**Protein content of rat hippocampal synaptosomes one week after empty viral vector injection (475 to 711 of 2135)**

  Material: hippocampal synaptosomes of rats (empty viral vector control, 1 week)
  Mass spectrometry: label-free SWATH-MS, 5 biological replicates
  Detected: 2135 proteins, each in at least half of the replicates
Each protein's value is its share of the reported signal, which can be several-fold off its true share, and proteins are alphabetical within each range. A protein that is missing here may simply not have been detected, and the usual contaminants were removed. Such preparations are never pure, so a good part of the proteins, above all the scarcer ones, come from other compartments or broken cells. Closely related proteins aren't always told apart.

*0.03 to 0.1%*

| Gene | Description |
| --- | --- |
| A0A0H2UI38 |  |
| A1m | Alpha-1-macroglobulin |
| Actn1 | Actinin, alpha 1 |
| Adam22 | ADAM metallopeptidase domain 22 |
| Add3 | Gamma-adducin |
| Agap2 | Arf-GAP with GTPase, ANK repeat and PH domain-containing protein 2 |
| Agap3 | ArfGAP with GTPase domain, ankyrin repeat and PH domain 3 |
| Aifm1 | Apoptosis-inducing factor 1, mitochondrial |
| Aldh7a1 | Alpha-aminoadipic semialdehyde dehydrogenase |
| Anxa3 | Annexin A3 |
| Ap3d1 | AP-3 complex subunit delta-1 |
| Aqp4 | Aquaporin-4 |
| Arl8b | ADP-ribosylation factor-like protein 8B |
| Arpc3 | Actin-related protein 2/3 complex subunit 3 |
| Asrgl1 | Isoaspartyl peptidase/L-asparaginase |
| Atp5mg | ATP synthase F(0) complex subunit g, mitochondrial |
| B5DFI9 |  |
| Bsg | Basigin |
| C1qbp | Complement component 1 Q subcomponent-binding protein, mitochondrial |
| Cacna2d3 | Voltage-dependent calcium channel subunit alpha-2/delta-3 |
| Cacng8 | Voltage-dependent calcium channel gamma-8 subunit |
| Cadm1 | Cell adhesion molecule 1 |
| Cadm4 | Cell adhesion molecule 4 |
| Caskin1 | CASK interacting protein 1 |
| Cd81 | Tetraspanin |
| Copa | Coatomer subunit alpha |
| Ctbp1 | C-terminal binding protein 1 |
| Ctnna2 | Catenin alpha-2 |
| Cyb5r1 | NADH-cytochrome b5 reductase |
| Cyp46a1 | Cyp46a1 protein |
| Ddt | D-dopachrome decarboxylase |
| Dpysl4 | Dihydropyrimidinase-like 4 |
| Dync1h1 | Cytoplasmic dynein 1 heavy chain 1 |
| Dync1li1 | Dynein light intermediate chain |
| Eif4a2 | Eukaryotic initiation factor 4A-II |
| Fscn1 | Fascin |
| Gk | glycerol kinase |
| Gnas | Guanine nucleotide-binding protein G(s) subunit alpha isoforms short |
| Gpc1 | Glypican-1 |
| Gpd1 | Glycerol-3-phosphate dehydrogenase [NAD(+)], cytoplasmic |
| Hapln4 | Hyaluronan and proteoglycan link protein 4 |
| Hepacam | Hepatic and glial cell adhesion molecule |
| Hsd17b4 | Peroxisomal multifunctional enzyme type 2 |
| Iqsec1 | IQ motif and SEC7 domain-containing protein 1 |
| Ktn1 | Kinectin 1 |
| Lap3 | Cytosol aminopeptidase |
| Ly6h | Lymphocyte antigen 6H |
| Mgll | Monoglyceride lipase |
| Mgst3 | Microsomal glutathione S-transferase 3 |
| Mtdh | Protein LYRIC |
| Ncam2 | Neural cell adhesion molecule 2 |
| Nceh1 | Neutral cholesterol ester hydrolase 1 |
| Ndrg3 | Protein NDRG3 |
| Ndufb8 | NADH dehydrogenase [ubiquinone] 1 beta subcomplex subunit 8, mitochondrial |
| Negr1 | Neuronal growth regulator 1 |
| Ogdhl | 2-oxoglutarate dehydrogenase-like, mitochondrial |
| Pacs1 | Phosphofurin acidic cluster sorting protein 1 |
| Pcca | Propionyl-CoA carboxylase alpha chain, mitochondrial |
| Pdk2 | Protein-serine/threonine kinase |
| Pfkl | ATP-dependent 6-phosphofructokinase, liver type |
| Pfn1 | Profilin-1 |
| Phf24 | PHD finger protein 24 |
| Pld3 | 5'-3' exonuclease PLD3 |
| Plppr4 | Phospholipid phosphatase-related protein type 4 |
| Plxna4 | Plexin-A4 |
| Por | NADPH--cytochrome P450 reductase |
| Ppp1r9b | Neurabin-2 |
| Prkar2a | cAMP-dependent protein kinase type II-alpha regulatory subunit |
| Prxl2a | Peroxiredoxin-like 2A |
| Q3KRF2 |  |
| Q499Q4 |  |
| Q5PQZ9 |  |
| Q76GL9 |  |
| Rab1b | small monomeric GTPase |
| Rala | Ras-related protein Ral-A |
| Ran | GTP-binding nuclear protein Ran |
| Rogdi | Protein rogdi homolog |
| Rpl23 | Large ribosomal subunit protein uL14 |
| Rpl26 | Large ribosomal subunit protein uL24 |
| Rpl8 | Large ribosomal subunit protein uL2 |
| Rps3 | Small ribosomal subunit protein uS3 |
| Rps5 | Small ribosomal subunit protein uS7 |
| Rtn4 | Reticulon |
| Rufy3 | Protein RUFY3 |
| S100b | Protein S100-B |
| Sccpdh | Saccharopine dehydrogenase-like oxidoreductase |
| Scn2b | Sodium channel regulatory subunit beta-2 |
| Septin2 | Septin-2 |
| Septin6 | Septin |
| Sh3glb2 | Endophilin-B2 |
| Slc25a1 | Tricarboxylate transport protein, mitochondrial |
| Slc2a3 | Solute carrier family 2, facilitated glucose transporter member 3 |
| Sncb | Beta-synuclein |
| Synpr | Synaptoporin |
| Syt12 | Synaptotagmin-12 |
| Tpp2 | Tripeptidyl-peptidase 2 |
| Tst | Thiosulfate sulfurtransferase |
| Ube2n | Ubiquitin-conjugating enzyme E2 N |
| Uchl1 | Ubiquitin carboxyl-terminal hydrolase isozyme L1 |
| Vps45 | Vacuolar protein sorting-associated protein 45 |

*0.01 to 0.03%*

| Gene name | Description |
| --- | --- |
| A0A0G2JTT4 |  |
| A0A0G2K4X8 |  |
| A0A0G2KAL9 |  |
| Abcb8 | Mitochondrial potassium channel ATP-binding subunit |
| Abr | Active breakpoint cluster region-related protein |
| Actr1b | Beta-centractin |
| Afg3l2 | AFG3 like matrix AAA peptidase subunit 2 |
| Agk | Acylglycerol kinase, mitochondrial |
| Ahcy | Adenosylhomocysteinase |
| Akr1a1 | Aldo-keto reductase family 1 member A1 |
| Aldh9a1 | 4-trimethylaminobutyraldehyde dehydrogenase |
| Ank3 | Ankyrin-3 |
| Anxa7 | Annexin |
| Arpc5 | Actin-related protein 2/3 complex subunit 5 |
| Arpc5l | Actin-related protein 2/3 complex subunit 5-like protein |
| Atad1 | Outer mitochondrial transmembrane helix translocase |
| Atp1b3 | Sodium/potassium-transporting ATPase subunit beta-3 |
| Atp5mk | ATP synthase F(0) complex subunit k, mitochondrial |
| Atp6v1f | V-type proton ATPase subunit F |
| Atp6v1g2 | V-type proton ATPase subunit G |
| Bpnt1 | 3'(2'),5'-bisphosphate nucleotidase 1 |
| C2cd2l | RCG58016 |
| Cd59 | CD59 glycoprotein |
| Cdc42 | Cell division control protein 42 homolog |
| Cdh2 | Cadherin-2 |
| Cds2 | Phosphatidate cytidylyltransferase |
| Chchd3 | Coiled-coil-helix-coiled-coil-helix domain containing 3 |
| Cndp2 | Cytosolic non-specific dipeptidase |
| Cnksr2 | Connector enhancer of kinase suppressor of ras 2 |
| Copb1 | Coatomer subunit beta |
| Coro1c | Coronin |
| Crat | Carnitine O-acetyltransferase |
| Cyrib | Fam49b protein |
| D4A4P3 |  |
| Dbt | Dihydrolipoamide acetyltransferase component of pyruvate dehydrogenase complex |
| Ddost | Dolichyl-diphosphooligosaccharide--protein glycosyltransferase 48 kDa subunit |
| Dmxl2 | Dmx-like 2 |
| Dnaja2 | DnaJ homolog subfamily A member 2 |
| Dync1i1 | Cytoplasmic dynein 1 intermediate chain 1 |
| Eef1d | Elongation factor 1-delta |
| Efhd2 | EF-hand domain-containing protein D2 |
| Epha4 | receptor protein-tyrosine kinase |
| Ergic1 | Endoplasmic reticulum-Golgi intermediate compartment protein |
| Ezr | Ezrin |
| F1LT36 |  |
| F1LZX7 |  |
| Faah | Fatty-acid amide hydrolase 1 |
| Fis1 | Mitochondrial fission 1 protein |
| G3bp2 | Ras GTPase-activating protein-binding protein 2 |
| G3V964 |  |
| Gphn | Gephyrin |
| Grin2b | Glutamate receptor |
| Hsdl1 | Inactive hydroxysteroid dehydrogenase-like protein 1 |
| Hspa4l | Heat shock 70 kDa protein 4L |
| Impa1 | Inositol-1-monophosphatase |
| Inpp4a | Inositol polyphosphate-4-phosphatase type I A |
| Itpka | Inositol-trisphosphate 3-kinase A |
| Kit | Mast/stem cell growth factor receptor |
| Lancl2 | LanC-like protein 2 |
| Lasp1 | LIM and SH3 domain protein 1 |
| M0R416 |  |
| Mapre1 | Microtubule-associated protein RP/EB family member 1 |
| Mog | Zinc finger protein 57 |
| Mpst | 3-mercaptopyruvate sulfurtransferase |
| Mrpl37 | Large ribosomal subunit protein mL37 |
| Mt-co1 | Cytochrome c oxidase subunit 1 |
| Mt-nd1 | NADH-ubiquinone oxidoreductase chain 1 |
| Mt-nd5 | NADH-ubiquinone oxidoreductase chain 5 |
| Mtcl3 | MTCL family member 3 |
| Ndufa11 | NADH dehydrogenase [ubiquinone] 1 alpha subcomplex subunit 11 |
| Ndufa6 | NADH dehydrogenase [ubiquinone] 1 alpha subcomplex subunit 6 |
| Ndufb7 | NADH dehydrogenase [ubiquinone] 1 beta subcomplex subunit 7 |
| Ndufb9 | NADH dehydrogenase [ubiquinone] 1 beta subcomplex subunit 9 |
| Ndufs5 | NADH dehydrogenase [ubiquinone] iron-sulfur protein 5 |
| Nherf1 | Na(+)/H(+) exchange regulatory cofactor NHE-RF1 |
| Nlgn3 | Neuroligin 3 |
| Nomo1 | Nodal modulator 1 |
| Nrxn3 | Neurexin-3 |
| Ogt | UDP-N-acetylglucosamine--peptide N-acetylglucosaminyltransferase 110 kDa subunit |
| Ola1 | Obg-like ATPase 1 |
| Olfm1 | Noelin |
| Pa2g4 | Proliferation-associated protein 2G4 |
| Pafah1b1 | Platelet-activating factor acetylhydrolase IB subunit alpha |
| Pafah1b2 | Platelet-activating factor acetylhydrolase IB subunit alpha2 |
| Pcbp2 | Pcbp2 protein |
| Pi4ka | Phosphatidylinositol 4-kinase alpha |
| Pkp4 | Plakophilin 4 |
| Pnp | Purine nucleoside phosphorylase |
| Ppfia3 | Liprin-alpha-3 |
| Ppp1r7 | Protein phosphatase 1 regulatory subunit 7 |
| Ppp3cb | Serine/threonine-protein phosphatase 2B catalytic subunit beta isoform |
| Ppt1 | Palmitoyl-protein thioesterase 1 |
| Prkar2b | cAMP-dependent protein kinase type II-beta regulatory subunit |
| Prkcb | Protein kinase C |
| Prkcsh | Glucosidase 2 subunit beta |
| Prrt1 | Proline-rich transmembrane protein 1 |
| Psmd2 | 26S proteasome non-ATPase regulatory subunit 2 |
| Ptk2b | Protein-tyrosine kinase 2-beta |
| Q5RJN0 |  |
| Q6IRF8 |  |
| Q6P6T6 |  |
| Rab21 | Ras-related protein Rab-21 |
| Rap1b | Ras-related protein Rap-1b |
| Rap2b | Ras-related protein Rap-2b |
| Rdh14 | Retinol dehydrogenase 14 |
| Rock2 | Rho-associated protein kinase |
| Rph3a | Rabphilin-3A |
| Rpl10 | Large ribosomal subunit protein uL16 |
| Rpl11 | Large ribosomal subunit protein uL5 |
| Rpl14 | Large ribosomal subunit protein eL14 |
| Rpl24 | Large ribosomal subunit protein eL24 |
| Rpn2 | Dolichyl-diphosphooligosaccharide--protein glycosyltransferase subunit 2 |
| Rps15a | Small ribosomal subunit protein uS8 |
| Rps8 | Small ribosomal subunit protein eS8 |
| Rtcb | RNA-splicing ligase RtcB homolog |
| Rtn3 | Reticulon-3 |
| Sh3gl3 | Endophilin-A3 |
| Slc24a2 | Sodium/potassium/calcium exchanger 2 |
| Slc27a1 | long-chain-fatty-acid--CoA ligase |
| Slc2a1 | Solute carrier family 2, facilitated glucose transporter member 1 |
| Slc30a3 | Probable proton-coupled zinc antiporter SLC30A3 |
| Slc32a1 | Vesicular inhibitory amino acid transporter |
| Sod1 | Superoxide dismutase [Cu-Zn] |
| Srgap3 | SLIT-ROBO Rho GTPase-activating protein 3 |
| Stoml2 | Stomatin-like protein 2, mitochondrial |
| Stx12 | Syntaxin-12 |
| Syncrip | Heterogeneous nuclear ribonucleoprotein Q |
| Syt7 | Synaptotagmin-7 |
| Tagln3 | Transgelin-3 |
| Timm50 | Mitochondrial import inner membrane translocase subunit TIM50 |
| Tmem11 | Transmembrane protein 11 |
| Txn | Thioredoxin |
| Uggt1 | UDP-glucose:glycoprotein glucosyltransferase 1 |
| Ugp2 | UTP--glucose-1-phosphate uridylyltransferase |
| Vapb | Vesicle-associated membrane protein-associated protein B |
| Vat1 | Synaptic vesicle membrane protein VAT-1 homolog |
| Ykt6 | Synaptobrevin homolog YKT6 |